Ndufb11 (NADH dehydrogenase [ubiquinone] 1 beta subcomplex subunit 11, mitochondrial), Mus musculus (entries 1 to 214 of 429)

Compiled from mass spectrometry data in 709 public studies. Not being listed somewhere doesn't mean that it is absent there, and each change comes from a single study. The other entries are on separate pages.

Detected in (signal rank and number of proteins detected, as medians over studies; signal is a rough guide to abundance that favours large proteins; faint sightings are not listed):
kidney tubules  no. 91 of 6100 (2 studies, 82 to 100)
adipose tissue  no. 140 of 6500 (1 study)
right ventricle  no. 180 of 4800 (4 studies, 96 to 540)
left ventricle  no. 180 of 4700 (6 studies, 98 to 560)
muscle-tendon junction  no. 160 of 3400 (1 study)
intestinal epithelial cells  no. 290 of 7300 (1 study)
cardiomyocytes  no. 260 of 3400 (4 studies, 190 to 490)
small intestine epithelium  no. 300 of 4200 (2 studies, 110 to 490)
soleus muscle  no. 280 of 3500 (8 studies, middle half 270 to 400)
brown adipose tissue  no. 300 of 3800 (12 studies, middle half 180 to 440)
left atrium  no. 370 of 5300 (2 studies, 98 to 640)
tendon  no. 310 of 3600 (1 study)
heart  no. 310 of 3300 (37 studies, middle half 230 to 420)
right atrium  no. 410 of 5500 (2 studies, 120 to 700)
extensor digitorum longus muscle  no. 320 of 3400 (2 studies, 310 to 340)
small intestine  no. 460 of 6900 (1 study)
gastrocnemius muscle  no. 310 of 2700 (7 studies, 75 to 720)
quadriceps muscle  no. 350 of 3100 (3 studies, 290 to 660)
skeletal muscle fibers  no. 250 of 1500 (3 studies, 220 to 300)
stomach  no. 600 of 8000 (2 studies, 440 to 770)
orthotopic ovarian tumor  no. 210 of 930 (1 study)
skeletal muscle  no. 390 of 3200 (13 studies, middle half 250 to 700)
circle of Willis  no. 470 of 4000 (1 study)
intestinal crypts  no. 460 of 3800 (2 studies, 140 to 780)
gastric epithelial cells  no. 510 of 4400 (1 study)
muscle  no. 460 of 3500 (3 studies, 440 to 1100)
gonadal white adipocytes  no. 690 of 7600 (1 study)
forebrain excitatory neurons  no. 560 of 4700 (1 study)
Purkinje cells  no. 430 of 2600 (1 study)
heart infarct border zone  no. 450 of 2900 (1 study)
hippocampal CA pyramidal cell layer  no. 520 of 3800 (1 study)
dentate gyrus granule cell layer  no. 520 of 3700 (1 study)
marginal zone B cells  no. 610 of 4900 (1 study)
splenic marginal zone B cells  no. 610 of 4900 (1 study)
intestine  no. 770 of 7600 (3 studies, 680 to 1200)
heart left ventricle  no. 480 of 2900 (7 studies, 240 to 820)
kidney glomerulus  no. 840 of 8800 (1 study)
KP-1 cells  no. 560 of 3600 (1 study)
J774A.1 cells  no. 720 of 5900 (1 study)
leukemia stem cells  no. 730 of 6100 (2 studies, 620 to 840)
pancreas  no. 810 of 7000 (3 studies, 780 to 1700)
GT1-7 cells  no. 610 of 3700 (1 study)
KPK cells  no. 620 of 3700 (1 study)
subcutaneous white adipose tissue  no. 850 of 6900 (2 studies, 770 to 930)
kidney  no. 710 of 4500 (25 studies, middle half 550 to 900)
colon epithelium (Mus musculus with Citrobacter rodentium)  no. 840 of 6300 (1 study)
tibialis anterior muscle  no. 470 of 1900 (4 studies, 270 to 560)
brainstem  no. 620 of 3300 (1 study)
thymus  no. 950 of 7800 (3 studies, 800 to 2200)
hematopoietic progenitor cells  no. 890 of 6600 (1 study)
hypothalamus  no. 780 of 5000 (8 studies, middle half 660 to 1100)
jejunum  no. 820 of 5400 (3 studies, 800 to 1400)
spinal cord macrophages  no. 1000 of 8400 (1 study)
primary neurons  no. 1100 of 9200 (1 study)
diaphragm  no. 900 of 6100 (1 study)
spinal cord  no. 660 of 3300 (5 studies, 440 to 1600)
subcutaneous adipose tissue  no. 920 of 6200 (2 studies, 850 to 990)
striatum  no. 800 of 4700 (7 studies, 79 to 2600)
visceral adipose tissue  no. 930 of 6300 (2 studies, 740 to 1100)
kidney cortex  no. 480 of 1700 (1 study)
brain endothelial cells  no. 830 of 4900 (4 studies, 360 to 1200)
pancreatic islets  no. 900 of 5700 (6 studies, 440 to 1700)
cerebellum  no. 720 of 3600 (9 studies, middle half 340 to 900)
MEF cells  no. 850 of 5100 (1 study)
flexor digitorum brevis muscle  no. 490 of 1700 (1 study)
muscle stem cells  no. 940 of 5900 (2 studies, 930 to 940)
neural retina  no. 970 of 6200 (2 studies, 830 to 1100)
dorsal root ganglion  no. 1100 of 7900 (3 studies, 770 to 1300)
astrocytes  no. 1000 of 6800 (2 studies, 280 to 1800)
back skin dermis  no. 550 of 1900 (1 study)
ear dermis  no. 570 of 2000 (1 study)
corpus callosum  no. 930 of 5100 (2 studies, 550 to 1300)
colon epithelial cells  no. 890 of 4700 (5 studies, 590 to 3100)
olfactory bulb  no. 740 of 3200 (2 studies, 450 to 1000)
primary hepatocytes  no. 930 of 4900 (2 studies, 790 to 1100)
hippocampal neurons  no. 1100 of 7300 (2 studies, 660 to 1600)
skin  no. 960 of 5100 (2 studies, 890 to 1000)
brain  no. 920 of 4400 (39 studies, middle half 640 to 1600)
cone photoreceptors  no. 470 of 1100 (1 study)
γδT17 cells  no. 1100 of 6100 (1 study)
Hoxb8 progenitor cells  no. 980 of 4800 (1 study)
pelvis  no. 1100 of 6100 (1 study)
liver-recruited macrophages  no. 980 of 4600 (1 study)
paw skin  no. 1200 of 6900 (2 studies, 1200 to 1300)
colon enterocytes  no. 570 of 1500 (1 study)
sciatic nerve  no. 1200 of 6400 (5 studies, 870 to 1800)
type II pneumocytes  no. 610 of 1600 (1 study)
medial prefrontal cortex  no. 740 of 2400 (1 study)
hippocampus  no. 990 of 4200 (41 studies, middle half 820 to 1500)
bone marrow-derived macrophages  no. 1200 of 6200 (7 studies, 950 to 4900)
microglia  no. 1200 of 6000 (9 studies, middle half 1000 to 1400)
cortical neurons  no. 1100 of 4900 (9 studies, middle half 620 to 1500)
prostate  no. 860 of 3100 (2 studies, 740 to 980)
spleen  no. 1400 of 7800 (8 studies, middle half 1200 to 2300)
liver  no. 1100 of 4800 (81 studies, middle half 660 to 1600)
glomerulus  no. 1000 of 4100 (4 studies, 58 to 2600)
retina  no. 960 of 3800 (14 studies, middle half 670 to 1500)
calvarial osteoblasts  no. 1100 of 4800 (1 study)
BMA3.1A7 cells  no. 1200 of 5500 (1 study)
ventral tegmental area  no. 920 of 3200 (1 study)
aorta  no. 850 of 2800 (4 studies, 610 to 970)
back skin  no. 980 of 3600 (1 study)
intestinal organoids  no. 1100 of 4600 (3 studies, 630 to 1600)
aortic arch  no. 740 of 1900 (2 studies, 310 to 1200)
cardiac outflow tract  no. 1300 of 6200 (1 study)
hepatocytes  no. 1200 of 5300 (4 studies, 250 to 1700)
femur  no. 1400 of 6200 (1 study)
ovary  no. 1500 of 6900 (2 studies, 1100 to 1900)
oocytes  no. 1100 of 3600 (4 studies, 480 to 1400)
cerebral cortex  no. 1300 of 5600 (12 studies, middle half 860 to 1600)
prefrontal cortex  no. 1400 of 5600 (4 studies, 640 to 2800)
Paneth cells  no. 1200 of 4600 (1 study)
pancreatic beta cells  no. 950 of 2700 (2 studies, 460 to 1500)
frontal cortex  no. 970 of 2800 (2 studies, 560 to 1400)
cortex  no. 1200 of 4200 (3 studies, 480 to 1300)
liver sinusoidal endothelial cells  no. 1500 of 6500 (1 study)
colon absorptive progenitor cells  no. 770 of 1600 (1 study)
oocytes and preimplantation embryos  no. 970 of 2600 (1 study)
mIMCD3 cells  no. 1400 of 5400 (1 study)
4-cell embryo  no. 1200 of 3600 (2 studies, 1100 to 1200)
RAW264.7 cells  no. 1400 of 5100 (4 studies, 770 to 2400)
colon crypt stem cells  no. 770 of 1600 (1 study)
neural stem cells  no. 1600 of 6500 (2 studies, 890 to 2200)
tenocytes  no. 1500 of 6200 (1 study)
superior mesenteric artery  no. 970 of 2400 (1 study)
sperm  no. 1200 of 3800 (2 studies, 710 to 1700)
Paneth cells (Mus musculus with Salmonella enterica)  no. 1300 of 4600 (1 study)
C2C12 cells  no. 1600 of 6100 (2 studies, 1100 to 2000)
natural killer cells  no. 1300 of 4600 (2 studies, 680 to 2000)
embryonic fibroblasts  no. 1600 of 6400 (19 studies, middle half 1400 to 2200)
cerebral microvessels  no. 970 of 2300 (1 study)
mixed forebrain culture  no. 1200 of 3300 (1 study)
Hoxb8-derived neutrophils  no. 1300 of 3900 (1 study)
forearm bone  no. 1700 of 6400 (1 study)
kidney (Mus musculus with Mouse kidney parvovirus)  no. 960 of 2100 (1 study)
podocytes  no. 1200 of 3500 (1 study)
thalamus  no. 1500 of 5200 (2 studies, 860 to 2200)
epididymal white adipose tissue  no. 1600 of 5500 (4 studies, 780 to 2800)
MII oocytes  no. 1200 of 3000 (3 studies, 240 to 1500)
pancreatic cancer cells  no. 1800 of 7100 (1 study)
C2C12 myotubes  no. 1300 of 3800 (3 studies, 960 to 1700)
8-cell embryo  no. 1400 of 3900 (2 studies, 1300 to 1400)
motor cortex  no. 1000 of 2100 (1 study)
osteoclasts  no. 1300 of 3400 (1 study)
CD8+ T cells  no. 1800 of 6700 (11 studies, middle half 1400 to 2100)
lung  no. 1700 of 6000 (12 studies, middle half 1300 to 2500)
colon  no. 1500 of 4400 (8 studies, middle half 1300 to 1600)
3T3-L1 adipocytes  no. 1100 of 2200 (1 study)
bone marrow-derived dendritic cells  no. 1200 of 2900 (2 studies)
cortico-hippocampal neurons  no. 1400 of 3800 (1 study)
caudate putamen  no. 890 of 1500 (1 study)
morula  no. 1500 of 4300 (2 studies, 1500 to 1600)
pancreatic epithelial cells  no. 1800 of 5400 (1 study)
ventral mesencephalon  no. 930 of 1500 (1 study)
embryonic cerebral cortex  no. 1900 of 6200 (2 studies, 530 to 3300)
nucleus accumbens  no. 1100 of 1900 (3 studies, 750 to 3700)
aortic root  no. 1200 of 2400 (1 study)
cecum  no. 1600 of 4200 (1 study)
triceps brachii muscle  no. 1100 of 2000 (1 study)
bEnd.3 cells  no. 1800 of 5300 (2 studies, 1400 to 2200)
Y1 cells  no. 1500 of 3400 (1 study)
calvaria  no. 1700 of 4600 (1 study)
1-cell embryo  no. 1300 of 2500 (1 study)
preCFU-E bone marrow progenitors  no. 1700 of 4400 (1 study)
medial forebrain bundle  no. 980 of 1500 (1 study)
BV-2 cells  no. 2100 of 7100 (2 studies, 2000 to 2300)
submandibular gland  no. 1600 of 3900 (1 study)
AML12 cells  no. 2000 of 5800 (2 studies, 1500 to 2400)
B16-F10 cells  no. 2200 of 7400 (1 study)
bone marrow-derived dendritic cells (Mus musculus with Murine coronavirus)  no. 1300 of 2600 (1 study)
peritoneal exudate cells  no. 1800 of 4700 (1 study)
testis  no. 2000 of 5800 (6 studies, 870 to 6100)
EpH4 cells  no. 1100 of 1800 (1 study)
Hoxb8-FL cells  no. 1400 of 2600 (1 study)
embryo  no. 2000 of 5400 (2 studies, 1000 to 3000)
granulosa cells  no. 1500 of 3200 (1 study)
cancer-associated fibroblasts  no. 2000 of 5500 (1 study)
Hepa 1-6 cells  no. 2200 of 6100 (2 studies, 1800 to 2600)
preMegE bone marrow progenitors  no. 1800 of 4200 (1 study)
2-cell embryo  no. 1400 of 2200 (1 study)
embryonic stem cells  no. 2100 of 5300 (17 studies, middle half 1500 to 2800)
lens  no. 1600 of 3100 (2 studies, 1400 to 1800)
nucleus pulposus  no. 1900 of 4300 (1 study)
NCU10K cells  no. 1800 of 3600 (1 study)
bone marrow  no. 1500 of 2600 (3 studies, 920 to 1500)
mesangial cells  no. 1800 of 3500 (1 study)
forebrain  no. 2600 of 7600 (1 study)
bone marrow monocytes  no. 1900 of 4100 (1 study)
primary myoblasts  no. 1900 of 4100 (1 study)
cortical GFP-negative cells  no. 1900 of 3900 (2 studies, 1800 to 2000)
fibroblasts  no. 2400 of 6400 (2 studies, 2300 to 2600)
pluripotent stem cells  no. 2500 of 7000 (1 study)
ileum  no. 1900 of 3800 (2 studies, 640 to 3100)
lens fiber cells  no. 1500 of 2300 (1 study)
peritoneal mast cells  no. 2100 of 4700 (1 study)
Hoxb8-derived macrophages  no. 2200 of 5100 (2 studies, 1700 to 2800)
full-grown oocytes  no. 1500 of 2200 (1 study)
blastocyst  no. 2100 of 4400 (3 studies, 680 to 3100)
spinal cord neural stem cells  no. 2300 of 5400 (1 study)
CGR8 cells  no. 2500 of 6000 (1 study)
pancreatic cancer organoids  no. 2300 of 5100 (1 study)
macrophages  no. 2400 of 5500 (2 studies, 2000 to 2800)
Neuro-2a cells  no. 2700 of 6900 (3 studies, 1200 to 3600)
neuroblastoma tumor  no. 2900 of 8200 (2 studies, 2900 to 3000)
hippocampal graft (Homo sapiens with Mus musculus)  no. 2800 of 7600 (1 study)
glomerular endothelial cells  no. 2100 of 4000 (1 study)
retinal progenitor cells  no. 2300 of 4700 (1 study)
T cells  no. 2600 of 6100 (3 studies, 970 to 3200)
naive CD4+ T cells  no. 1900 of 3100 (1 study)
cytotoxic T cells  no. 2700 of 6400 (4 studies, 2600 to 2900)
embryo head  no. 2900 of 7400 (1 study)
RAW264.7 cells (Mus musculus with Streptococcus suis)  no. 1800 of 2800 (1 study)
cortical astrocytes  no. 2800 of 6500 (1 study)
pre-B cells  no. 1900 of 3000 (2 studies)